Cav2 – Caveolin-2 in Rattus norvegicus

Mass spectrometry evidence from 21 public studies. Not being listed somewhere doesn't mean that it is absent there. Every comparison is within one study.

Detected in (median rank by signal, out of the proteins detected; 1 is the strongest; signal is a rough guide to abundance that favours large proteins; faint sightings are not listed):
- lung; no. 660 of 5100 (3 studies, 590 to 960)
- bone marrow mesenchymal stromal cells; no. 1100 of 7300 (1 study)
- biotube graft; no. 750 of 1600 (1 study)
- left ventricle; no. 1400 of 5400 (1 study)
- heart; no. 1100 of 3200 (8 studies, middle half 900 to 1800)
- glomerulus; no. 2200 of 6200 (1 study)
- right ventricle; no. 2200 of 5300 (1 study)
- submandibular gland; no. 2300 of 4700 (1 study)
- kidney tubules; no. 2600 of 5900 (1 study)
- left atrium; no. 2600 of 5600 (1 study)
- cerebral cortex; no. 2200 of 3900 (1 study)
- right atrium; no. 2800 of 5700 (1 study)

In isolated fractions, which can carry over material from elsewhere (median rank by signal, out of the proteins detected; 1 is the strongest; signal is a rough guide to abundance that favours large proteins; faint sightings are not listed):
- L6 myoblasts, membranes; no. 1200 of 6200 (1 study)

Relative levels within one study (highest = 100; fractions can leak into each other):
- lung 100, heart 25, skeletal muscle 12, testis 1
- lung 100, skeletal muscle 18
- microvascular fragment spheroids 100, angiotumoroids 31, tumor cell spheroids 12

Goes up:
- hippocampus of 8.5-month-old male rats | NHE6 knockout vs wild type | 1.3× (n=7)

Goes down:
- angiotumoroids of primary rat breast tumor cells co-cultured with adipose-derived microvascular fragments in low-attachment culture vs spheroids of rat adipose-derived microvascular fragments grown in low-attachment culture | angiotumoroid (tumor cells plus microvascular fragments) vs microvascular fragment spheroid | 3.1× (n=4)
- membrane-enriched fraction of rat L6 myoblast cell line differentiated into myotubes | 3 days of differentiation vs undifferentiated myoblasts | 1.5× (n=3)
- membrane-enriched fraction of rat L6 myoblast cell line differentiated into myotubes | 7-day myotubes vs undifferentiated myoblasts | 2× (n=3)
- primary cells from DMBA-induced mammary tumours of female Wistar rats, expanded in culture | 3D spheroid culture vs 2D monolayer culture | 1.8× (n=5)

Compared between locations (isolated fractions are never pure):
- Rattus norvegicus | kidney vs lung | quantified only in lung (n=8, technical repeats)
- Rattus norvegicus | lung vs kidney | quantified only in lung (n=4)

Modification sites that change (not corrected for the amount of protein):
- S20 and/or S23 phosphorylation (Q2IBC5): differentiated rat L6 myotubes | hyperosmotic stress vs untreated | 2.6× lower (n=3)